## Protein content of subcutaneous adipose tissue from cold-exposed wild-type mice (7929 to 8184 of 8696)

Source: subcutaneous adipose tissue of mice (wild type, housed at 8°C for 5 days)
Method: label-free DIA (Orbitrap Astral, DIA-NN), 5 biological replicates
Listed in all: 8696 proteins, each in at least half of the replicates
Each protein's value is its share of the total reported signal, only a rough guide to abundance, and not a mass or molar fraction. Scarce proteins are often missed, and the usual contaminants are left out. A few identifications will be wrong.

Ptafr: 0.073 ppm; Ptov1: 0.073 ppm; Bbs2: 0.073 ppm, found in 3 of 5; Pick1: 0.073 ppm; Klhl24: 0.073 ppm; N4bp1: 0.073 ppm; Ifnar1: 0.073 ppm, found in 3 of 5; Tead3: 0.072 ppm, found in 3 of 5; Ambra1: 0.072 ppm; Matk: 0.072 ppm, found in 3 of 5; Ino80c: 0.072 ppm; Znf280c: 0.072 ppm; Plpp5: 0.072 ppm, found in 4 of 5; Ptp4a3: 0.072 ppm; Trim68: 0.072 ppm; Dcp2: 0.071 ppm; Nhsl3: 0.071 ppm; Ncoa6: 0.071 ppm, found in 4 of 5; Aven: 0.07 ppm; Csnk1e: 0.07 ppm; Rrp15: 0.07 ppm, found in 3 of 5; Cptp: 0.07 ppm; Ehmt1: 0.07 ppm.
Mmachc: 0.07 ppm, found in 4 of 5; Crlf2: 0.07 ppm; Znf277: 0.07 ppm; Zdhhc3: 0.07 ppm; Tbpl1: 0.069 ppm; Slco3a1: 0.069 ppm; Prdm16: 0.069 ppm, found in 4 of 5; Cep135: 0.069 ppm, found in 4 of 5; Fam193a: 0.069 ppm; Adam22: 0.069 ppm; Phf2: 0.069 ppm; Jade1: 0.069 ppm; Trpv4: 0.069 ppm; Arhgef25: 0.068 ppm; Tgs1: 0.068 ppm; Prpf18: 0.068 ppm; Bombesin receptor-activated protein C6orf89 homolog (Q99KU6): 0.068 ppm, found in 4 of 5; Yju2: 0.068 ppm; Ssh2: 0.068 ppm; Polr2d: 0.067 ppm, found in 4 of 5; Nfkbib: 0.067 ppm; Btbd9: 0.067 ppm; Cdc26: 0.067 ppm.
Slc46a1: 0.067 ppm; Lmo4: 0.067 ppm; Arhgap28: 0.067 ppm; Ube2s: 0.067 ppm; Il2rg: 0.067 ppm; Cfap410: 0.067 ppm; Arap2: 0.066 ppm; Macrod2: 0.066 ppm, found in 4 of 5; Plcxd3: 0.066 ppm; Shprh: 0.066 ppm; Slc5a6: 0.066 ppm; Phlpp2: 0.066 ppm; Kansl2: 0.065 ppm; Dync2i2: 0.065 ppm; Septin3: 0.065 ppm, found in 3 of 5; Taf5l: 0.065 ppm; Fam76a: 0.065 ppm; Dennd2d: 0.065 ppm; Atn1: 0.065 ppm; Il4r: 0.065 ppm; Cda: 0.064 ppm; Kif26a: 0.064 ppm; Galnt15: 0.064 ppm.
Rrp1b: 0.064 ppm; Rtkn: 0.064 ppm, found in 4 of 5; Hps4: 0.064 ppm; Tlcd4: 0.064 ppm; Prss23: 0.063 ppm; Cdk12: 0.063 ppm; Kiaa0232: 0.063 ppm, found in 4 of 5; Actr3b: 0.063 ppm; Adck2: 0.063 ppm; Acvr1b: 0.063 ppm; Mief2: 0.062 ppm; Mak16: 0.062 ppm; Asb3: 0.062 ppm; Dalrd3: 0.062 ppm; Znf148: 0.062 ppm; Sbk1: 0.062 ppm, found in 3 of 5; Cdk5rap1: 0.062 ppm; Vit: 0.061 ppm; Znf106: 0.061 ppm; Plxnc1: 0.061 ppm; Ets1: 0.061 ppm; Crim1: 0.06 ppm; Taf9b: 0.06 ppm.
Stk26: 0.06 ppm, found in 4 of 5; Brpf1: 0.06 ppm; Eola1: 0.06 ppm, found in 3 of 5; Dcaf10: 0.06 ppm; Fsd2: 0.06 ppm, found in 4 of 5; Map3k8: 0.06 ppm, found in 3 of 5; Ddx59: 0.06 ppm; Sdk1: 0.06 ppm; Noc3l: 0.06 ppm; Cflar: 0.06 ppm, found in 4 of 5; Ilrun: 0.06 ppm; Smc6: 0.059 ppm; Sec31b: 0.059 ppm; Sgf29: 0.059 ppm; Sike1: 0.059 ppm; Dop1a: 0.059 ppm; Aplf: 0.059 ppm; Fam174a: 0.059 ppm; Atg4c: 0.059 ppm; Rb1: 0.059 ppm; Ofd1: 0.058 ppm; Prkcq: 0.058 ppm, found in 4 of 5; Tmem127: 0.058 ppm.
Dok3: 0.058 ppm; Spire1: 0.058 ppm, found in 4 of 5; Camp: 0.058 ppm, found in 3 of 5; Rnf149: 0.058 ppm; Ift88: 0.058 ppm; Nat1: 0.058 ppm, found in 4 of 5; Arhgap39: 0.058 ppm; Tpbgl: 0.058 ppm; Bach1: 0.058 ppm; Dagla: 0.058 ppm; Hoxc8: 0.057 ppm, found in 4 of 5; Abcc10: 0.057 ppm; Sp1: 0.057 ppm; Rpusd2: 0.057 ppm; Fpgs: 0.057 ppm; Rab11fip1: 0.057 ppm, found in 4 of 5; Per1: 0.057 ppm, found in 4 of 5; Kif5c: 0.056 ppm, found in 3 of 5; Mib2: 0.056 ppm; Tnfrsf1a: 0.056 ppm; Orc2: 0.056 ppm; Hmbox1: 0.056 ppm; Chn2: 0.056 ppm, found in 4 of 5.
Abhd13: 0.055 ppm; Foxp1: 0.055 ppm; Znf346: 0.055 ppm; Tarbp1: 0.055 ppm; Hmces: 0.055 ppm; Trim41: 0.054 ppm; Pdcd2l: 0.054 ppm; Plekhb1: 0.054 ppm, found in 4 of 5; Brms1l: 0.054 ppm; Vps37c: 0.054 ppm; C1qtnf2: 0.054 ppm; Errfi1: 0.054 ppm; Gins4: 0.054 ppm, found in 4 of 5; Dchs1: 0.053 ppm; Lig4: 0.053 ppm; Wac: 0.053 ppm; Casp4: 0.053 ppm, found in 3 of 5; Zfp91: 0.053 ppm; Tcf4: 0.053 ppm; Pola2: 0.053 ppm; Ntn1: 0.053 ppm, found in 3 of 5; Axin1: 0.053 ppm, found in 4 of 5; Dync2i1: 0.052 ppm.
Ppp4r4: 0.052 ppm, found in 3 of 5; Mid1ip1: 0.052 ppm; Gtf2ird1: 0.052 ppm; Mlxip: 0.052 ppm; Plekha6: 0.052 ppm, found in 4 of 5; Fbxo28: 0.052 ppm; Slu7: 0.052 ppm; Klf13: 0.052 ppm; Zbtb33: 0.052 ppm; Tnfrsf1b: 0.052 ppm, found in 3 of 5; Fam234b: 0.052 ppm; Unc5a: 0.051 ppm, found in 4 of 5; Sp2: 0.051 ppm; Mamdc2: 0.051 ppm; Tatdn3: 0.051 ppm; Dhdds: 0.051 ppm, found in 4 of 5; Snx32: 0.05 ppm; Clca3a1: 0.05 ppm, found in 3 of 5; Fam118b: 0.05 ppm, found in 4 of 5; Mmp9: 0.05 ppm, found in 3 of 5; Ly96: 0.05 ppm; Bid: 0.05 ppm, found in 4 of 5; Ttc32: 0.05 ppm, found in 4 of 5.
Kiaa0513: 0.05 ppm; Cdh1: 0.05 ppm; Bbs1: 0.05 ppm; Ankrd39: 0.049 ppm; Mphosph8: 0.049 ppm; Fam171a2: 0.049 ppm, found in 4 of 5; Klhl13: 0.049 ppm; Med14: 0.049 ppm; Cyyr1: 0.049 ppm, found in 4 of 5; Usb1: 0.048 ppm; Sema6b: 0.048 ppm; Sulf1: 0.048 ppm, found in 3 of 5; Lect2: 0.048 ppm, found in 4 of 5; Phf23: 0.048 ppm; Fcf1: 0.048 ppm; Gprc5c: 0.047 ppm; Cactin: 0.047 ppm; Bicra: 0.047 ppm, found in 4 of 5; Hipk3: 0.047 ppm; Setmar: 0.047 ppm; Pmepa1: 0.047 ppm; Ttc36: 0.046 ppm, found in 4 of 5; Slc11a1: 0.046 ppm, found in 3 of 5.
Uncharacterized protein C19orf47 homolog (Q8R3Y5): 0.046 ppm; Pomk: 0.046 ppm; Lrrk1: 0.046 ppm; Erf: 0.046 ppm; Tbc1d12: 0.046 ppm; Sipa1l3: 0.046 ppm; Narf: 0.046 ppm, found in 4 of 5; Lnx2: 0.045 ppm; Naa38: 0.045 ppm; Ptger2: 0.045 ppm, found in 3 of 5; Uvssa: 0.045 ppm, found in 4 of 5; Cd2bp2: 0.045 ppm; Faap100: 0.045 ppm; Wdr53: 0.045 ppm, found in 4 of 5; Cadm2: 0.045 ppm, found in 4 of 5; Spring1: 0.045 ppm, found in 3 of 5; Caap1: 0.044 ppm; Drosha: 0.044 ppm; Nostrin: 0.044 ppm; Ppp3cc: 0.044 ppm; Kbtbd4: 0.044 ppm; Dnajc14: 0.044 ppm, found in 4 of 5; Neil2: 0.044 ppm.
Igsf6: 0.044 ppm, found in 4 of 5; Sppl3: 0.044 ppm, found in 3 of 5; Pus7l: 0.044 ppm; Hmg20b: 0.044 ppm; Nkrf: 0.044 ppm; Topbp1: 0.044 ppm, found in 4 of 5; Sdr42e1: 0.044 ppm; Ap5s1: 0.043 ppm; B4galt4: 0.043 ppm; Fam135a: 0.043 ppm; Fbxo2: 0.043 ppm; Znf654: 0.043 ppm, found in 4 of 5; Pdzd11: 0.043 ppm, found in 4 of 5; Mark4: 0.043 ppm; Kcnb1: 0.043 ppm; Ssbp2: 0.043 ppm; Hira: 0.043 ppm; Usp6nl: 0.043 ppm; Cep170b: 0.042 ppm; Ints12: 0.042 ppm; Actmap: 0.042 ppm; Nfx1: 0.042 ppm; Tiam1: 0.042 ppm.
Wdr90: 0.042 ppm, found in 3 of 5; Fbxo36: 0.042 ppm, found in 4 of 5; Pop7: 0.042 ppm.